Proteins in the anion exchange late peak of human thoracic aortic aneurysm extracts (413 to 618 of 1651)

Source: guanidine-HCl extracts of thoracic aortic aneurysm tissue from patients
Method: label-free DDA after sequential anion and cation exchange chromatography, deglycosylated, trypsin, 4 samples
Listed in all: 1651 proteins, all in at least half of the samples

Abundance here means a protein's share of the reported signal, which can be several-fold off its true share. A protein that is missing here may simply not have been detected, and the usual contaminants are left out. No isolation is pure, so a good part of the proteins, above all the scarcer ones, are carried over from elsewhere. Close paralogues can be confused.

{"rank": 413, "symbol": "XRCC5", "abundance (ppm)": 77, "detected_in": "4/4"}
{"rank": 414, "symbol": "PFKM", "abundance (ppm)": 77, "detected_in": "4/4"}
{"rank": 415, "symbol": "MAP4", "abundance (ppm)": 77, "detected_in": "4/4"}
{"rank": 416, "symbol": "TCP1", "abundance (ppm)": 76, "detected_in": "4/4"}
{"rank": 417, "symbol": "PFKL", "abundance (ppm)": 76, "detected_in": "4/4"}
{"rank": 418, "symbol": "ARF4", "abundance (ppm)": 76, "detected_in": "4/4"}
{"rank": 419, "symbol": "NPNT", "abundance (ppm)": 76, "detected_in": "4/4"}
{"rank": 420, "symbol": "ANXA7", "abundance (ppm)": 75, "detected_in": "4/4"}
{"rank": 421, "symbol": "QSOX1", "abundance (ppm)": 74, "detected_in": "4/4"}
{"rank": 422, "symbol": "MAPRE1", "abundance (ppm)": 74, "detected_in": "4/4"}
{"rank": 423, "symbol": "TXNDC5", "abundance (ppm)": 74, "detected_in": "4/4"}
{"rank": 424, "symbol": "AHCY", "abundance (ppm)": 74, "detected_in": "4/4"}
{"rank": 425, "symbol": "MAPK1", "abundance (ppm)": 73, "detected_in": "4/4"}
{"rank": 426, "symbol": "NAP1L4", "abundance (ppm)": 73, "detected_in": "4/4"}
{"rank": 427, "symbol": "ACTR2", "abundance (ppm)": 73, "detected_in": "4/4"}
{"rank": 428, "symbol": "IGHV3-7/IGHV3-48/IGHV3-11/…", "abundance (ppm)": 73, "detected_in": "4/4"}
{"rank": 429, "symbol": "CCN2", "abundance (ppm)": 73, "detected_in": "3/4"}
{"rank": 430, "symbol": "CCT5", "abundance (ppm)": 72, "detected_in": "4/4"}
{"rank": 431, "symbol": "PARK7", "abundance (ppm)": 72, "detected_in": "4/4"}
{"rank": 432, "symbol": "SFN", "abundance (ppm)": 72, "detected_in": "4/4"}
{"rank": 433, "symbol": "VDAC2", "abundance (ppm)": 72, "detected_in": "4/4"}
{"rank": 434, "symbol": "AKR1C1", "abundance (ppm)": 72, "detected_in": "4/4"}
{"rank": 435, "symbol": "HK1", "abundance (ppm)": 71, "detected_in": "4/4"}
{"rank": 436, "symbol": "PRDX4", "abundance (ppm)": 71, "detected_in": "4/4"}
{"rank": 437, "symbol": "NME2", "abundance (ppm)": 69, "detected_in": "4/4"}
{"rank": 438, "symbol": "ARPC3", "abundance (ppm)": 69, "detected_in": "4/4"}
{"rank": 439, "symbol": "GJA1", "abundance (ppm)": 69, "detected_in": "4/4"}
{"rank": 440, "symbol": "HDAC1", "abundance (ppm)": 69, "detected_in": "4/4"}
{"rank": 441, "symbol": "NCL", "abundance (ppm)": 68, "detected_in": "4/4"}
{"rank": 442, "symbol": "SNX1", "abundance (ppm)": 68, "detected_in": "4/4"}
{"rank": 443, "symbol": "CRYZ", "abundance (ppm)": 67, "detected_in": "4/4"}
{"rank": 444, "symbol": "RAB11B/RAB11A", "abundance (ppm)": 67, "detected_in": "4/4"}
{"rank": 445, "symbol": "SLC25A4", "abundance (ppm)": 67, "detected_in": "4/4"}
{"rank": 446, "symbol": "CCT4", "abundance (ppm)": 67, "detected_in": "4/4"}
{"rank": 447, "symbol": "APLP2", "abundance (ppm)": 67, "detected_in": "4/4"}
{"rank": 448, "symbol": "SERPIND1", "abundance (ppm)": 67, "detected_in": "4/4"}
{"rank": 449, "symbol": "RAB6A", "abundance (ppm)": 67, "detected_in": "4/4"}
{"rank": 450, "symbol": "IGKV2D-29/IGKV2-29/IGKV2D-26", "abundance (ppm)": 66, "detected_in": "4/4"}
{"rank": 451, "symbol": "ARPC1A", "abundance (ppm)": 66, "detected_in": "4/4"}
{"rank": 452, "symbol": "TUBA1C", "abundance (ppm)": 66, "detected_in": "4/4"}
{"rank": 453, "symbol": "PDIA6", "abundance (ppm)": 65, "detected_in": "4/4"}
{"rank": 454, "symbol": "SYNM", "abundance (ppm)": 65, "detected_in": "4/4"}
{"rank": 455, "symbol": "NAPA", "abundance (ppm)": 65, "detected_in": "4/4"}
{"rank": 456, "symbol": "CFI", "abundance (ppm)": 65, "detected_in": "4/4"}
{"rank": 457, "symbol": "PSMD2", "abundance (ppm)": 65, "detected_in": "4/4"}
{"rank": 458, "symbol": "IGKV3-15/IGKV3D-15", "abundance (ppm)": 64, "detected_in": "4/4"}
{"rank": 459, "symbol": "CCT2", "abundance (ppm)": 64, "detected_in": "4/4"}
{"rank": 460, "symbol": "NIPBL", "abundance (ppm)": 64, "detected_in": "4/4"}
{"rank": 461, "symbol": "FTH1", "abundance (ppm)": 63, "detected_in": "4/4"}
{"rank": 462, "symbol": "HDGF", "abundance (ppm)": 63, "detected_in": "4/4"}
{"rank": 463, "symbol": "PDIA4", "abundance (ppm)": 63, "detected_in": "4/4"}
{"rank": 464, "symbol": "H1-3", "abundance (ppm)": 63, "detected_in": "3/4"}
{"rank": 465, "symbol": "DBNL", "abundance (ppm)": 62, "detected_in": "4/4"}
{"rank": 466, "symbol": "COL5A1", "abundance (ppm)": 62, "detected_in": "4/4"}
{"rank": 467, "symbol": "KNG1", "abundance (ppm)": 62, "detected_in": "4/4"}
{"rank": 468, "symbol": "KTN1", "abundance (ppm)": 62, "detected_in": "4/4"}
{"rank": 469, "symbol": "PPP1R7", "abundance (ppm)": 62, "detected_in": "4/4"}
{"rank": 470, "symbol": "RAB5C", "abundance (ppm)": 62, "detected_in": "4/4"}
{"rank": 471, "symbol": "KRT19", "abundance (ppm)": 61, "detected_in": "4/4"}
{"rank": 472, "symbol": "GANAB", "abundance (ppm)": 60, "detected_in": "4/4"}
{"rank": 473, "symbol": "OLFML1", "abundance (ppm)": 60, "detected_in": "4/4"}
{"rank": 474, "symbol": "SNX2", "abundance (ppm)": 60, "detected_in": "4/4"}
{"rank": 475, "symbol": "PGRMC1", "abundance (ppm)": 60, "detected_in": "4/4"}
{"rank": 476, "symbol": "CCL18", "abundance (ppm)": 59, "detected_in": "2/4"}
{"rank": 477, "symbol": "C1QA", "abundance (ppm)": 59, "detected_in": "4/4"}
{"rank": 478, "symbol": "AKR1B1", "abundance (ppm)": 59, "detected_in": "4/4"}
{"rank": 479, "symbol": "IDH1", "abundance (ppm)": 58, "detected_in": "4/4"}
{"rank": 480, "symbol": "COPG1", "abundance (ppm)": 58, "detected_in": "4/4"}
{"rank": 481, "symbol": "CALU", "abundance (ppm)": 58, "detected_in": "4/4"}
{"rank": 482, "symbol": "IGHV4-39/IGHV4-59/IGHV4-38-2/…", "abundance (ppm)": 57, "detected_in": "4/4"}
{"rank": 483, "symbol": "GPX3", "abundance (ppm)": 57, "detected_in": "4/4"}
{"rank": 484, "symbol": "MYL3/MYL1", "abundance (ppm)": 56, "detected_in": "4/4"}
{"rank": 485, "symbol": "SCAF4/SCAF8", "abundance (ppm)": 56, "detected_in": "4/4"}
{"rank": 486, "symbol": "COL4A1", "abundance (ppm)": 56, "detected_in": "4/4"}
{"rank": 487, "symbol": "NDRG1", "abundance (ppm)": 56, "detected_in": "4/4"}
{"rank": 488, "symbol": "CES1", "abundance (ppm)": 56, "detected_in": "4/4"}
{"rank": 489, "symbol": "AGT", "abundance (ppm)": 56, "detected_in": "4/4"}
{"rank": 490, "symbol": "NACA", "abundance (ppm)": 56, "detected_in": "4/4"}
{"rank": 491, "symbol": "FHL3", "abundance (ppm)": 55, "detected_in": "4/4"}
{"rank": 492, "symbol": "C4B", "abundance (ppm)": 55, "detected_in": "4/4"}
{"rank": 493, "symbol": "MMP2", "abundance (ppm)": 55, "detected_in": "4/4"}
{"rank": 494, "symbol": "RAB1B/RAB1C", "abundance (ppm)": 55, "detected_in": "4/4"}
{"rank": 495, "symbol": "CAMK2D", "abundance (ppm)": 55, "detected_in": "4/4"}
{"rank": 496, "symbol": "AIMP1", "abundance (ppm)": 55, "detected_in": "4/4"}
{"rank": 497, "symbol": "CDC42", "abundance (ppm)": 54, "detected_in": "4/4"}
{"rank": 498, "symbol": "HMCN1", "abundance (ppm)": 54, "detected_in": "4/4"}
{"rank": 499, "symbol": "SERPINB1", "abundance (ppm)": 54, "detected_in": "4/4"}
{"rank": 500, "symbol": "NR3C2", "abundance (ppm)": 54, "detected_in": "4/4"}
{"rank": 501, "symbol": "FTL", "abundance (ppm)": 54, "detected_in": "4/4"}
{"rank": 502, "symbol": "BLVRB", "abundance (ppm)": 53, "detected_in": "4/4"}
{"rank": 503, "symbol": "NOTCH3", "abundance (ppm)": 53, "detected_in": "4/4"}
{"rank": 504, "symbol": "COL8A1", "abundance (ppm)": 53, "detected_in": "4/4"}
{"rank": 505, "symbol": "SND1", "abundance (ppm)": 53, "detected_in": "4/4"}
{"rank": 506, "symbol": "DARS1", "abundance (ppm)": 53, "detected_in": "4/4"}
{"rank": 507, "symbol": "SPARC", "abundance (ppm)": 52, "detected_in": "4/4"}
{"rank": 508, "symbol": "GSTM3", "abundance (ppm)": 52, "detected_in": "4/4"}
{"rank": 509, "symbol": "C2", "abundance (ppm)": 52, "detected_in": "4/4"}
{"rank": 510, "symbol": "S100A9", "abundance (ppm)": 51, "detected_in": "4/4"}
{"rank": 511, "symbol": "TUBB6", "abundance (ppm)": 51, "detected_in": "4/4"}
{"rank": 512, "symbol": "ITGA7", "abundance (ppm)": 51, "detected_in": "4/4"}
{"rank": 513, "symbol": "EEA1", "abundance (ppm)": 51, "detected_in": "4/4"}
{"rank": 514, "symbol": "STAT3", "abundance (ppm)": 51, "detected_in": "4/4"}
{"rank": 515, "symbol": "COPB1", "abundance (ppm)": 51, "detected_in": "4/4"}
{"rank": 516, "symbol": "OLFML3", "abundance (ppm)": 50, "detected_in": "4/4"}
{"rank": 517, "symbol": "ARF3/ARF1", "abundance (ppm)": 50, "detected_in": "4/4"}
{"rank": 518, "symbol": "PPP1R12A", "abundance (ppm)": 50, "detected_in": "4/4"}
{"rank": 519, "symbol": "TTR", "abundance (ppm)": 50, "detected_in": "4/4"}
{"rank": 520, "symbol": "EIF5A/EIF5A2/EIF5AL1", "abundance (ppm)": 49, "detected_in": "4/4"}
{"rank": 521, "symbol": "CAP2", "abundance (ppm)": 49, "detected_in": "4/4"}
{"rank": 522, "symbol": "RPS20", "abundance (ppm)": 49, "detected_in": "4/4"}
{"rank": 523, "symbol": "CMA1", "abundance (ppm)": 48, "detected_in": "4/4"}
{"rank": 524, "symbol": "RPLP0/RPLP0P6", "abundance (ppm)": 48, "detected_in": "4/4"}
{"rank": 525, "symbol": "PDE5A", "abundance (ppm)": 48, "detected_in": "4/4"}
{"rank": 526, "symbol": "CCT6A", "abundance (ppm)": 48, "detected_in": "4/4"}
{"rank": 527, "symbol": "SOD2", "abundance (ppm)": 48, "detected_in": "4/4"}
{"rank": 528, "symbol": "PSMC6", "abundance (ppm)": 48, "detected_in": "4/4"}
{"rank": 529, "symbol": "TUBA4A", "abundance (ppm)": 47, "detected_in": "4/4"}
{"rank": 530, "symbol": "LDB3", "abundance (ppm)": 47, "detected_in": "4/4"}
{"rank": 531, "symbol": "C8G", "abundance (ppm)": 47, "detected_in": "4/4"}
{"rank": 532, "symbol": "SEPTIN8", "abundance (ppm)": 47, "detected_in": "4/4"}
{"rank": 533, "symbol": "SNTB2", "abundance (ppm)": 47, "detected_in": "4/4"}
{"rank": 534, "symbol": "PTGES3", "abundance (ppm)": 46, "detected_in": "4/4"}
{"rank": 535, "symbol": "PFN2", "abundance (ppm)": 46, "detected_in": "4/4"}
{"rank": 536, "symbol": "GRHPR", "abundance (ppm)": 46, "detected_in": "4/4"}
{"rank": 537, "symbol": "HNRNPD", "abundance (ppm)": 45, "detected_in": "4/4"}
{"rank": 538, "symbol": "C8A", "abundance (ppm)": 45, "detected_in": "4/4"}
{"rank": 539, "symbol": "PSMA7/PSMA8", "abundance (ppm)": 45, "detected_in": "4/4"}
{"rank": 540, "symbol": "PSMA5", "abundance (ppm)": 45, "detected_in": "4/4"}
{"rank": 541, "symbol": "ARHGDIB", "abundance (ppm)": 45, "detected_in": "4/4"}
{"rank": 542, "symbol": "CTSZ", "abundance (ppm)": 45, "detected_in": "4/4"}
{"rank": 543, "symbol": "PHGDH", "abundance (ppm)": 44, "detected_in": "4/4"}
{"rank": 544, "symbol": "DYNLL1", "abundance (ppm)": 44, "detected_in": "4/4"}
{"rank": 545, "symbol": "SPAG17", "abundance (ppm)": 44, "detected_in": "3/4"}
{"rank": 546, "symbol": "TCEAL6/TCEAL3/TCEAL5", "abundance (ppm)": 44, "detected_in": "3/4"}
{"rank": 547, "symbol": "CLIP1", "abundance (ppm)": 44, "detected_in": "4/4"}
{"rank": 548, "symbol": "CCT7", "abundance (ppm)": 44, "detected_in": "4/4"}
{"rank": 549, "symbol": "FCGBP", "abundance (ppm)": 44, "detected_in": "4/4"}
{"rank": 550, "symbol": "AK4", "abundance (ppm)": 44, "detected_in": "3/4"}
{"rank": 551, "symbol": "IL34", "abundance (ppm)": 44, "detected_in": "4/4"}
{"rank": 552, "symbol": "RPS2", "abundance (ppm)": 43, "detected_in": "4/4"}
{"rank": 553, "symbol": "RPL12", "abundance (ppm)": 43, "detected_in": "4/4"}
{"rank": 554, "symbol": "KRT8", "abundance (ppm)": 43, "detected_in": "4/4"}
{"rank": 555, "symbol": "ANXA3", "abundance (ppm)": 43, "detected_in": "4/4"}
{"rank": 556, "symbol": "COL4A2", "abundance (ppm)": 43, "detected_in": "4/4"}
{"rank": 557, "symbol": "VDAC1", "abundance (ppm)": 43, "detected_in": "4/4"}
{"rank": 558, "symbol": "SVIL", "abundance (ppm)": 43, "detected_in": "4/4"}
{"rank": 559, "symbol": "GSTM2", "abundance (ppm)": 43, "detected_in": "4/4"}
{"rank": 560, "symbol": "GLG1", "abundance (ppm)": 43, "detected_in": "4/4"}
{"rank": 561, "symbol": "PLXDC2", "abundance (ppm)": 43, "detected_in": "4/4"}
{"rank": 562, "symbol": "ATL3", "abundance (ppm)": 42, "detected_in": "4/4"}
{"rank": 563, "symbol": "KATNAL2", "abundance (ppm)": 42, "detected_in": "4/4"}
{"rank": 564, "symbol": "C7", "abundance (ppm)": 42, "detected_in": "4/4"}
{"rank": 565, "symbol": "LAMA2", "abundance (ppm)": 42, "detected_in": "4/4"}
{"rank": 566, "symbol": "CD34", "abundance (ppm)": 42, "detected_in": "4/4"}
{"rank": 567, "symbol": "DDAH2", "abundance (ppm)": 42, "detected_in": "4/4"}
{"rank": 568, "symbol": "TNFRSF11B", "abundance (ppm)": 41, "detected_in": "4/4"}
{"rank": 569, "symbol": "LANCL1", "abundance (ppm)": 41, "detected_in": "4/4"}
{"rank": 570, "symbol": "ILF2", "abundance (ppm)": 41, "detected_in": "3/4"}
{"rank": 571, "symbol": "MTHFD1", "abundance (ppm)": 41, "detected_in": "4/4"}
{"rank": 572, "symbol": "GLUD1/GLUD2", "abundance (ppm)": 41, "detected_in": "4/4"}
{"rank": 573, "symbol": "AP2A1", "abundance (ppm)": 40, "detected_in": "4/4"}
{"rank": 574, "symbol": "TRIP6", "abundance (ppm)": 40, "detected_in": "4/4"}
{"rank": 575, "symbol": "HADHB", "abundance (ppm)": 40, "detected_in": "4/4"}
{"rank": 576, "symbol": "NPEPPS", "abundance (ppm)": 40, "detected_in": "4/4"}
{"rank": 577, "symbol": "IMMT", "abundance (ppm)": 40, "detected_in": "4/4"}
{"rank": 578, "symbol": "VWF", "abundance (ppm)": 40, "detected_in": "3/4"}
{"rank": 579, "symbol": "GFUS", "abundance (ppm)": 39, "detected_in": "4/4"}
{"rank": 580, "symbol": "RPS16", "abundance (ppm)": 39, "detected_in": "4/4"}
{"rank": 581, "symbol": "PSMA3", "abundance (ppm)": 39, "detected_in": "4/4"}
{"rank": 582, "symbol": "EHD4", "abundance (ppm)": 39, "detected_in": "4/4"}
{"rank": 583, "symbol": "IGKV4-1", "abundance (ppm)": 39, "detected_in": "4/4"}
{"rank": 584, "symbol": "EPB41L2", "abundance (ppm)": 39, "detected_in": "4/4"}
{"rank": 585, "symbol": "HNRNPH1", "abundance (ppm)": 39, "detected_in": "4/4"}
{"rank": 586, "symbol": "OLA1", "abundance (ppm)": 39, "detected_in": "4/4"}
{"rank": 587, "symbol": "SSB", "abundance (ppm)": 39, "detected_in": "4/4"}
{"rank": 588, "symbol": "USO1", "abundance (ppm)": 39, "detected_in": "4/4"}
{"rank": 589, "symbol": "PDLIM2", "abundance (ppm)": 39, "detected_in": "4/4"}
{"rank": 590, "symbol": "PDLIM4", "abundance (ppm)": 38, "detected_in": "4/4"}
{"rank": 591, "symbol": "CD5L", "abundance (ppm)": 38, "detected_in": "4/4"}
{"rank": 592, "symbol": "EIF5", "abundance (ppm)": 38, "detected_in": "4/4"}
{"rank": 593, "symbol": "C1QTNF5", "abundance (ppm)": 38, "detected_in": "4/4"}
{"rank": 594, "symbol": "GOLGA3", "abundance (ppm)": 38, "detected_in": "4/4"}
{"rank": 595, "symbol": "ERLIN2", "abundance (ppm)": 38, "detected_in": "4/4"}
{"rank": 596, "symbol": "RPL11", "abundance (ppm)": 37, "detected_in": "4/4"}
{"rank": 597, "symbol": "HLA-A", "abundance (ppm)": 37, "detected_in": "4/4"}
{"rank": 598, "symbol": "RPL9", "abundance (ppm)": 37, "detected_in": "4/4"}
{"rank": 599, "symbol": "STRAP", "abundance (ppm)": 37, "detected_in": "4/4"}
{"rank": 600, "symbol": "LBP", "abundance (ppm)": 37, "detected_in": "4/4"}
{"rank": 601, "symbol": "APEH", "abundance (ppm)": 37, "detected_in": "4/4"}
{"rank": 602, "symbol": "MPRIP", "abundance (ppm)": 37, "detected_in": "4/4"}
{"rank": 603, "symbol": "RAI14", "abundance (ppm)": 37, "detected_in": "4/4"}
{"rank": 604, "symbol": "DNMT1", "abundance (ppm)": 37, "detected_in": "3/4"}
{"rank": 605, "symbol": "KIF5B", "abundance (ppm)": 37, "detected_in": "4/4"}
{"rank": 606, "symbol": "MAP2K4", "abundance (ppm)": 36, "detected_in": "4/4"}
{"rank": 607, "symbol": "PSMA4", "abundance (ppm)": 36, "detected_in": "4/4"}
{"rank": 608, "symbol": "RPS9", "abundance (ppm)": 36, "detected_in": "4/4"}
{"rank": 609, "symbol": "HNRNPU", "abundance (ppm)": 36, "detected_in": "4/4"}
{"rank": 610, "symbol": "CD81", "abundance (ppm)": 36, "detected_in": "4/4"}
{"rank": 611, "symbol": "RAB2A/RAB2B", "abundance (ppm)": 36, "detected_in": "4/4"}
{"rank": 612, "symbol": "MATN2", "abundance (ppm)": 36, "detected_in": "4/4"}
{"rank": 613, "symbol": "PSMD1", "abundance (ppm)": 36, "detected_in": "4/4"}
{"rank": 614, "symbol": "TXN", "abundance (ppm)": 36, "detected_in": "4/4"}
{"rank": 615, "symbol": "RPS4X/RPS4Y1", "abundance (ppm)": 36, "detected_in": "4/4"}
{"rank": 616, "symbol": "CD163", "abundance (ppm)": 36, "detected_in": "4/4"}
{"rank": 617, "symbol": "HOOK3", "abundance (ppm)": 35, "detected_in": "4/4"}
{"rank": 618, "symbol": "MATR3", "abundance (ppm)": 35, "detected_in": "4/4"}